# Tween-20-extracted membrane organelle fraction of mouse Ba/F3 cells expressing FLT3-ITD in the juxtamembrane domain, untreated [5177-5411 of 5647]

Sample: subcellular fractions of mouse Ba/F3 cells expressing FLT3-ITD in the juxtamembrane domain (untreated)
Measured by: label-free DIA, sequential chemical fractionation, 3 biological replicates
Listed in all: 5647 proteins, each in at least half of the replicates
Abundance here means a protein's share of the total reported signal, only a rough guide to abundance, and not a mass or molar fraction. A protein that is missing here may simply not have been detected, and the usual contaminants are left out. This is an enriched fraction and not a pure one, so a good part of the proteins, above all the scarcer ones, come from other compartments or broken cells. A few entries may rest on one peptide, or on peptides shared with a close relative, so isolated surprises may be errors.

Zfc3h1: 4.5 ppm; Rho GTPase-activating protein 15 (Arhgap15): 4.5 ppm, annotated in: cytoplasm and membrane; Transcription initiation factor TFIID subunit 2 (Taf2): 4.5 ppm, annotated in: nucleus; RISC-loading complex subunit TARBP2 (Tarbp2): 4.5 ppm, annotated in: cytoplasm and perinuclear region; Signal peptide peptidase-like 2B (Sppl2b): 4.5 ppm, annotated in: cell membrane and Golgi; Monocarboxylate transporter 7 (Slc16a6): 4.5 ppm, annotated in: basolateral cell membrane; NAD-dependent protein deacetylase sirtuin-3 (Sirt3): 4.5 ppm, annotated in: mitochondrion and cytoplasm; Secreted phosphoprotein 24 (Spp2): 4.4 ppm, annotated in: secreted; Protein ABHD13 (Abhd13): 4.4 ppm, annotated in: membrane.
Ubiquitin carboxyl-terminal hydrolase BAP1 (Bap1): 4.4 ppm, annotated in: cytoplasm and nucleus; Histone-lysine N-methyltransferase NSD3 (Nsd3): 4.4 ppm, annotated in: nucleus and chromosome; General transcription factor IIH subunit 1 (Gtf2h1): 4.4 ppm, annotated in: nucleus; WD and tetratricopeptide repeats protein 1 (Wdtc1): 4.4 ppm; Zinc finger CCCH-type antiviral protein 1-like (Zc3hav1l): 4.4 ppm; Origin recognition complex subunit 3 (Orc3): 4.4 ppm, annotated in: nucleus and chromosome; Mediator of RNA polymerase II transcription subunit 7 (Med7): 4.4 ppm, annotated in: nucleus; P-selectin glycoprotein ligand 1 (Selplg): 4.4 ppm, annotated in: cell membrane; Attractin (Atrn): 4.4 ppm, annotated in: cell membrane.
Pseudouridylate synthase TRUB1 (Trub1): 4.4 ppm, annotated in: nucleus and cytoplasm; E3 ubiquitin-protein ligase HECTD3 (Hectd3): 4.4 ppm, annotated in: cytoplasm and perinuclear region; Leucine-rich repeat-containing protein 58 (Lrrc58): 4.4 ppm; Zbtb2: 4.4 ppm; Mediator of RNA polymerase II transcription subunit 17 (Med17): 4.4 ppm, annotated in: nucleus; Chromatin-remodeling ATPase INO80 (Ino80): 4.4 ppm, annotated in: cytoplasm and nucleus; TRAF3-interacting protein 1 (Traf3ip1): 4.3 ppm, annotated in: cytoplasm and cytoskeleton; Tumor necrosis factor receptor superfamily member 1A (Tnfrsf1a): 4.3 ppm, annotated in: cell membrane and Golgi; T-lymphocyte surface antigen Ly-9 (Ly9): 4.3 ppm, annotated in: membrane and cell membrane.
Dehydrogenase/reductase SDR family member 11 (Dhrs11): 4.3 ppm, annotated in: secreted; Amyloid beta precursor like protein 2 (Aplp2): 4.3 ppm, annotated in: cell membrane and nucleus; Integrator complex subunit 2 (Ints2): 4.3 ppm, annotated in: nucleus and cytoplasm; E3 ubiquitin-protein ligase HERC2 (Herc2): 4.3 ppm, annotated in: cytoplasm and cytoskeleton; Tumor necrosis factor receptor superfamily member 14 (Tnfrsf14): 4.3 ppm, annotated in: cell membrane; N-acylglucosamine 2-epimerase (Renbp): 4.3 ppm; Forkhead box protein J3 (Foxj3): 4.3 ppm, annotated in: nucleus; Kinetochore protein Nuf2 (Nuf2): 4.3 ppm, annotated in: nucleus and chromosome; Arginine/serine-rich protein PNISR (Pnisr): 4.2 ppm, annotated in: nucleus.
DNA polymerase epsilon subunit 2 (Pole2): 4.2 ppm, annotated in: nucleus; Transmembrane channel-like protein 6 (Tmc6): 4.2 ppm, annotated in: endoplasmic reticulum; E3 ubiquitin-protein ligase TRIM35 (Trim35): 4.2 ppm, annotated in: cytoplasm and nucleus; R3H domain-containing protein 4 (R3hdm4): 4.2 ppm, annotated in: nucleus; UDP-GlcNAc:betaGal beta-1,3-N-acetylglucosaminyltransferase 7 (B3gnt7): 4.2 ppm, annotated in: Golgi; B-cell scaffold protein with ankyrin repeats (Bank1): 4.2 ppm; Upstream-binding protein 1 (Ubp1): 4.2 ppm, annotated in: nucleus; Putative pre-mRNA-splicing factor ATP-dependent RNA helicase DHX32 (Dhx32): 4.2 ppm, annotated in: nucleus and mitochondrion; WD repeat-containing protein 3 (Wdr3): 4.2 ppm, annotated in: nucleus and nucleolus.
Apoptosis regulatory protein Siva (Siva1): 4.2 ppm, annotated in: cytoplasm and nucleus; Telomerase-binding protein EST1A (Smg6): 4.2 ppm, annotated in: nucleus and nucleolus; Pantothenate kinase 2, mitochondrial (Pank2): 4.2 ppm, annotated in: cytoplasm and cytosol; Ankyrin repeat domain-containing protein 27 (Ankrd27): 4.2 ppm, annotated in: early endosome and late endosome; Protein Wiz (Wiz): 4.2 ppm, annotated in: nucleus; Ubiquitin-protein ligase E3B (Ube3b): 4.2 ppm, annotated in: postsynaptic density; BRCA1-associated protein (Brap): 4.2 ppm, annotated in: cytoplasm; Poly(rC)-binding protein 4 (Pcbp4): 4.1 ppm, annotated in: cytoplasm; E3 ubiquitin-protein ligase UHRF2 (Uhrf2): 4.1 ppm, annotated in: nucleus and chromosome.
Zinc finger protein 281 (Znf281): 4.1 ppm, annotated in: nucleus; Suppressor of tumorigenicity 7 protein (St7): 4.1 ppm, annotated in: membrane; Transmembrane protein 179B (Tmem179b): 4.1 ppm, annotated in: membrane; TBC1 domain family member 22A (Tbc1d22a): 4.1 ppm; Taperin (Tprn): 4.1 ppm, annotated in: cell projection and stereocilium; Sorting nexin-16 (Snx16): 4.1 ppm, annotated in: early endosome membrane and late endosome membrane; Ataxin-1 (Atxn1): 4.1 ppm, annotated in: cytoplasm and nucleus; Transcription factor Sp3 (Sp3): 4.1 ppm, annotated in: nucleus and pml body; Gem-associated protein 7 (Gemin7): 4.1 ppm, annotated in: nucleus and nucleoplasm.
Ubiquitin carboxyl-terminal hydrolase 32 (Usp32): 4.1 ppm, annotated in: Golgi; DNA repair protein complementing XP-C cells homolog (Xpc): 4.1 ppm, annotated in: nucleus and chromosome; Leucine-rich repeat flightless-interacting protein 2 (Lrrfip2): 4.1 ppm; Serine/threonine-protein kinase TAO1 (Taok1): 4.1 ppm, annotated in: cytoplasm; Tumor necrosis factor ligand superfamily member 9 (Tnfsf9): 4.1 ppm, annotated in: membrane; Nucleolar MIF4G domain-containing protein 1 (Nom1): 4.1 ppm, annotated in: nucleus and nucleolus; Fanconi anemia group I protein homolog (Fanci): 4.1 ppm, annotated in: nucleus and cytoplasm; Sodium-dependent phosphate transporter 2 (Slc20a2): 4.1 ppm, annotated in: cell membrane and apical cell membrane; RUN domain-containing protein 1 (Rundc1): 4.1 ppm.
Phosphatidylinositol 4,5-bisphosphate 3-kinase catalytic subunit beta isoform (Pik3cb): 4 ppm, annotated in: cytoplasm and nucleus; Ral GTPase-activating protein subunit beta (Ralgapb): 4 ppm; NAD-dependent protein deacetylase sirtuin-7 (Sirt7): 4 ppm, annotated in: nucleus and nucleolus; Phosphatidylinositol 3,4,5-trisphosphate 5-phosphatase 2 (Inppl1): 4 ppm, annotated in: cytoplasm and cytosol; Menin (Men1): 4 ppm, annotated in: nucleus; rRNA methyltransferase 2, mitochondrial (Mrm2): 4 ppm, annotated in: mitochondrion; Treslin (Ticrr): 4 ppm, annotated in: nucleus; Lysosomal-associated transmembrane protein 5 (Laptm5): 4 ppm, annotated in: lysosome; Piezo-type mechanosensitive ion channel component 1 (Piezo1): 4 ppm, annotated in: endoplasmic reticulum and cell membrane.
Probable helicase with zinc finger domain (Helz): 4 ppm, annotated in: nucleus; Guanine nucleotide exchange factor subunit RIC1 (Ric1): 4 ppm, annotated in: cytoplasm and cytosol; Arginine-glutamic acid dipeptide repeats protein (Rere): 3.9 ppm, annotated in: nucleus and pml body; Protein fem-1 homolog B (Fem1b): 3.9 ppm, annotated in: cytoplasm and nucleus; Arf-GAP with SH3 domain, ANK repeat and PH domain-containing protein 1 (Asap1): 3.9 ppm, annotated in: cytoplasm and membrane; Actin-related protein 6 (Actr6): 3.9 ppm, annotated in: cytoplasm and cytoskeleton; Actin-related protein 8 (Actr8): 3.9 ppm, annotated in: nucleus and chromosome; MAU2 chromatid cohesion factor homolog (Mau2): 3.9 ppm, annotated in: nucleus and nucleoplasm; Eukaryotic translation initiation factor 1b (Eif1b): 3.9 ppm.
Complement C4-B (C4b): 3.9 ppm, annotated in: secreted and cell surface; Integrin beta-3 (Itgb3): 3.9 ppm, annotated in: cell membrane and cell projection; Mediator of RNA polymerase II transcription subunit 14 (Med14): 3.9 ppm, annotated in: nucleus; Lysine-specific demethylase PHF2 (Phf2): 3.9 ppm, annotated in: nucleus and nucleolus; Transcription termination factor 2 (Ttf2): 3.9 ppm, annotated in: cytoplasm and nucleus; Mediator of RNA polymerase II transcription subunit 22 (Med22): 3.9 ppm, annotated in: nucleus; Mitochondrial pyruvate carrier 2 (Mpc2): 3.9 ppm, annotated in: mitochondrion; PH-interacting protein (Phip): 3.9 ppm, annotated in: nucleus; Target of rapamycin complex subunit LST8 (Mlst8): 3.9 ppm, annotated in: lysosome and cytoplasm.
Coilin (Coil): 3.9 ppm, annotated in: nucleus and cajal body; Regulator of cell cycle RGCC (Rgcc): 3.9 ppm, annotated in: cytoplasm and nucleus; RING finger and SPRY domain-containing protein 1 (Rspry1): 3.8 ppm, annotated in: secreted; Cx9C motif-containing protein 4 (Cmc4): 3.8 ppm, annotated in: mitochondrion; Interleukin-27 receptor subunit alpha (Il27ra): 3.8 ppm, annotated in: membrane; Zinc finger protein 271 (Znf271): 3.8 ppm, annotated in: nucleus; Wdyhv1: 3.8 ppm; B-cell CLL/lymphoma 7 protein family member B (Bcl7b): 3.8 ppm; mRNA export factor GLE1 (Gle1): 3.8 ppm, annotated in: nucleus and cytoplasm.
Vesicle transport protein SFT2B (Sft2d2): 3.8 ppm, annotated in: membrane; Solute carrier family 35 member B1 (Slc35b1): 3.8 ppm, annotated in: endoplasmic reticulum; Cyclic AMP-dependent transcription factor ATF-7 (Atf7): 3.8 ppm, annotated in: nucleus and nucleoplasm; SKA complex subunit 1 (Ska1): 3.8 ppm, annotated in: cytoplasm and cytoskeleton; Ras association domain-containing protein 5 (Rassf5): 3.8 ppm, annotated in: cytoplasm and cytoskeleton; ADP-ribosylation factor-like protein 6-interacting protein 4 (Arl6ip4): 3.8 ppm, annotated in: nucleus and nucleolus; PHD finger protein 20 (Phf20): 3.8 ppm, annotated in: nucleus; Pre-mRNA-splicing factor CWC22 homolog (Cwc22): 3.8 ppm, annotated in: nucleus; Neurabin-2 (Ppp1r9b): 3.8 ppm, annotated in: cytoplasm and cytoskeleton.
Inhibitor of growth protein 1 (Ing1): 3.8 ppm, annotated in: nucleus; DNA topoisomerase 3-beta-1 (Top3b): 3.8 ppm; Kinetochore protein NDC80 homolog (Ndc80): 3.8 ppm, annotated in: nucleus and chromosome; Leydig cell tumor 10 kDa protein homolog (D8Ertd738e): 3.8 ppm; 1810022K09Rik: 3.7 ppm; Zinc finger protein with KRAB and SCAN domains 3 (Zkscan3): 3.7 ppm, annotated in: nucleus and cytoplasm; Centrosomal protein of 85 kDa (Cep85): 3.7 ppm, annotated in: cytoplasm and cytoskeleton; ATP-dependent RNA helicase DDX51 (Ddx51): 3.7 ppm, annotated in: nucleus and nucleolus; Sodium-coupled neutral amino acid transporter 7 (Slc38a7): 3.7 ppm, annotated in: lysosome and cell projection.
Low density lipoprotein receptor adapter protein 1 (Ldlrap1): 3.7 ppm, annotated in: cytoplasm; Endonuclease III-like protein 1 (Nthl1): 3.7 ppm, annotated in: nucleus and mitochondrion; CREB-regulated transcription coactivator 3 (Crtc3): 3.7 ppm, annotated in: nucleus and cytoplasm; Diacylglycerol kinase gamma (Dgkg): 3.7 ppm, annotated in: membrane and cytoplasm; Putative peptidyl-tRNA hydrolase PTRHD1 (Ptrhd1): 3.7 ppm; YEATS domain-containing protein 4 (Yeats4): 3.7 ppm, annotated in: nucleus; ARL14 effector protein (Arl14ep): 3.7 ppm, annotated in: cytoplasm; Nxpe3: 3.6 ppm; Tetratricopeptide repeat protein 28 (Ttc28): 3.6 ppm, annotated in: cytoplasm and cytoskeleton.
Integrator complex subunit 6 (Ints6): 3.6 ppm, annotated in: nucleus and chromosome; E3 ubiquitin-protein ligase RAD18 (Rad18): 3.6 ppm, annotated in: nucleus and cytoplasm; Serine/threonine-protein phosphatase 4 regulatory subunit 1 (Ppp4r1): 3.6 ppm; Myotubularin (Mtm1): 3.6 ppm, annotated in: cytoplasm and cell membrane; Transmembrane protein 51 (Tmem51): 3.6 ppm, annotated in: membrane; A-kinase anchor protein 9 (Akap9): 3.6 ppm, annotated in: Golgi and cytoplasm; Nuclear factor of activated T-cells, cytoplasmic 3 (Nfatc3): 3.6 ppm, annotated in: cytoplasm and nucleus; H2-T24: 3.6 ppm; Nucleolar protein 8 (Nol8): 3.6 ppm, annotated in: nucleus and nucleolus.
Zinc finger protein 771 (Znf771): 3.5 ppm, annotated in: nucleus; V-set and immunoglobulin domain-containing protein 10 (Vsig10): 3.5 ppm, annotated in: membrane; 1110059E24Rik: 3.5 ppm; Polycomb group RING finger protein 5 (Pcgf5): 3.5 ppm, annotated in: nucleus and nucleoplasm; Tight junction protein ZO-3 (Tjp3): 3.5 ppm, annotated in: cell membrane and cell junction; Srp54c: 3.5 ppm; Ap1ar: 3.5 ppm; Cerebral cavernous malformations protein 2 homolog (Ccm2): 3.5 ppm, annotated in: cytoplasm; PAN2-PAN3 deadenylation complex subunit Pan3 (Pan3): 3.5 ppm, annotated in: cytoplasm and p-body.
Regulator of nonsense transcripts 2 (Upf2): 3.5 ppm, annotated in: cytoplasm and perinuclear region; Bptf: 3.5 ppm; Sentrin-specific protease 6 (Senp6): 3.5 ppm, annotated in: nucleus; Ubiquitin carboxyl-terminal hydrolase MINDY-2 (Mindy2): 3.4 ppm; Mortality factor 4-like protein 1 (Morf4l1): 3.4 ppm, annotated in: nucleus; Single-stranded DNA-binding protein 3 (Ssbp3): 3.4 ppm, annotated in: nucleus; Zinc finger and BTB domain-containing protein 7A (Zbtb7a): 3.4 ppm, annotated in: nucleus; Sp110 nuclear body protein (Sp110): 3.4 ppm, annotated in: nucleus; 1-phosphatidylinositol 3-phosphate 5-kinase (Pikfyve): 3.4 ppm, annotated in: endosome membrane and early endosome membrane.
NEDD4-binding protein 2-like 2 (N4bp2l2): 3.4 ppm; DNA-dependent protein kinase catalytic subunit (Prkdc): 3.4 ppm, annotated in: nucleus and nucleolus; Splicing factor Cactin (Cactin): 3.4 ppm, annotated in: nucleus and cytoplasm; Protein FAM32A (Fam32a): 3.4 ppm, annotated in: nucleus; Low-density lipoprotein receptor-related protein 8 (Lrp8): 3.4 ppm, annotated in: cell membrane and secreted; rRNA-processing protein FCF1 homolog (Fcf1): 3.4 ppm, annotated in: nucleus and nucleolus; Bone morphogenetic protein 1 (Bmp1): 3.4 ppm, annotated in: Golgi and secreted; Pecanex-like protein 3 (Pcnx3): 3.4 ppm, annotated in: membrane; SRSF protein kinase 2 (Srpk2): 3.4 ppm, annotated in: cytoplasm and nucleus.
Pannexin-1 (Panx1): 3.4 ppm, annotated in: cell membrane and endoplasmic reticulum; Trinucleotide repeat-containing gene 6A protein (Tnrc6a): 3.3 ppm, annotated in: cytoplasm and p-body; Znrd1: 3.3 ppm; Rho GTPase-activating protein 18 (Arhgap18): 3.3 ppm, annotated in: cytoplasm; 3110009E18Rik: 3.3 ppm; Coiled-coil domain-containing protein 69 (Ccdc69): 3.3 ppm, annotated in: cytoplasm and cytoskeleton; Nat8f4: 3.3 ppm; E3 ubiquitin-protein ligase HACE1 (Hace1): 3.3 ppm, annotated in: Golgi and cytoplasm; 2310061I04Rik: 3.3 ppm.
Ras-related protein Rab-12 (Rab12): 3.2 ppm, annotated in: recycling endosome membrane and lysosome; CWF19-like protein 2 (Cwf19l2): 3.2 ppm; Histone lysine demethylase PHF8 (Phf8): 3.2 ppm, annotated in: nucleus and nucleolus; Trafficking protein particle complex subunit 9 (Trappc9): 3.2 ppm, annotated in: Golgi and endoplasmic reticulum; Centriolin (Cntrl): 3.2 ppm, annotated in: cytoplasm and cytoskeleton; Protein MTSS 1 (Mtss1): 3.2 ppm, annotated in: cytoplasm and cytoskeleton; Glutamine-dependent NAD(+) synthetase (Nadsyn1): 3.2 ppm; Ribosomal protein S6 kinase delta-1 (Rps6kc1): 3.2 ppm, annotated in: cytoplasm and membrane; Cyclin-dependent kinase 13 (Cdk13): 3.2 ppm, annotated in: nucleus.
Cyclin-Y-like protein 1 (Ccnyl1): 3.2 ppm, annotated in: cell membrane; Lysosomal membrane ascorbate-dependent ferrireductase CYB561A3 (Cyb561a3): 3.2 ppm, annotated in: late endosome membrane and lysosome; Transcription initiation factor TFIID subunit 8 (Taf8): 3.2 ppm, annotated in: nucleus and cytoplasm; Bifunctional heparan sulfate N-deacetylase/N-sulfotransferase 2 (Ndst2): 3.2 ppm, annotated in: Golgi; DNA mismatch repair protein Msh3 (Msh3): 3.2 ppm; Casein kinase I isoform gamma-3 (Csnk1g3): 3.2 ppm, annotated in: cytoplasm; TOM1-like protein 2 (Tom1l2): 3.2 ppm; Citron Rho-interacting kinase (Cit): 3.2 ppm, annotated in: cytoplasm; Ankyrin repeat and IBR domain-containing protein 1 (Ankib1): 3.2 ppm.
Transcription initiation factor TFIID subunit 5 (Taf5): 3.2 ppm, annotated in: nucleus; S100P-binding protein (S100pbp): 3.1 ppm, annotated in: nucleus; Upstream stimulatory factor 1 (Usf1): 3.1 ppm, annotated in: nucleus; E3 ubiquitin-protein ligase RNF34 (Rnf34): 3.1 ppm, annotated in: cell membrane and endomembrane system; Serpinb9: 3.1 ppm; GA-binding protein subunit beta-2 (Gabpb2): 3.1 ppm, annotated in: nucleus; WD repeat-containing protein 44 (Wdr44): 3.1 ppm, annotated in: cytoplasm and cytosol; E3 ubiquitin-protein ligase RNF168 (Rnf168): 3.1 ppm, annotated in: nucleus; Zinc finger protein 646 (Zfp646): 3.1 ppm.
Transcriptional activator Myb (Myb): 3.1 ppm, annotated in: nucleus; Outer kinetochore KNL1 complex subunit KNL1 (Knl1): 3.1 ppm, annotated in: nucleus and chromosome; E3 ubiquitin-protein ligase MIB1 (Mib1): 3.1 ppm, annotated in: cytoplasm and cytoskeleton; Rho family-interacting cell polarization regulator 2 (Ripor2): 3.1 ppm, annotated in: cytoplasm and cytoskeleton; GDNF-inducible zinc finger protein 1 (Gzf1): 3.1 ppm, annotated in: nucleus and cytoplasm; Syntaxin-11 (Stx11): 3 ppm, annotated in: membrane and Golgi; Myosin-7B (Myh7b): 3 ppm, annotated in: membrane; Ubiquitin carboxyl-terminal hydrolase 1 (Usp1): 3 ppm, annotated in: nucleus; Ubiquitin carboxyl-terminal hydrolase 20 (Usp20): 3 ppm, annotated in: cytoplasm and endoplasmic reticulum.
1700025G04Rik: 3 ppm; Serine/threonine-protein kinase haspin (Haspin): 3 ppm, annotated in: nucleus and chromosome; Islet cell autoantigen 1 (Ica1): 3 ppm, annotated in: cytoplasm and cytosol; Proline and serine-rich protein 1 (Proser1): 3 ppm; C-type lectin domain family 4 member E (Clec4e): 3 ppm, annotated in: cell membrane and cell projection; CKLF-like MARVEL transmembrane domain-containing protein 6 (Cmtm6): 3 ppm, annotated in: cell membrane and early endosome membrane; H(+)/Cl(-) exchange transporter 6 (Clcn6): 3 ppm, annotated in: late endosome membrane; AT-rich interactive domain-containing protein 4A (Arid4a): 3 ppm, annotated in: nucleus; Larp1b: 2.9 ppm.
AP-5 complex subunit mu-1 (Ap5m1): 2.9 ppm, annotated in: cytoplasm and cytosol; G patch domain-containing protein 4 (Gpatch4): 2.9 ppm; Upstream stimulatory factor 2 (Usf2): 2.9 ppm, annotated in: nucleus; Probable ATP-dependent RNA helicase DHX40 (Dhx40): 2.9 ppm; Selenoprotein M (Selenom): 2.9 ppm, annotated in: cytoplasm and perinuclear region; Mediator of RNA polymerase II transcription subunit 21 (Med21): 2.9 ppm, annotated in: nucleus; Protein ECT2 (Ect2): 2.9 ppm, annotated in: nucleus and cytoplasm; Protein phosphatase 1 regulatory subunit 35 (Ppp1r35): 2.9 ppm, annotated in: cytoplasm and cytoskeleton; E3 ubiquitin-protein ligase pellino homolog 1 (Peli1): 2.9 ppm, annotated in: chromosome.
Protein AAR2 homolog (Aar2): 2.9 ppm.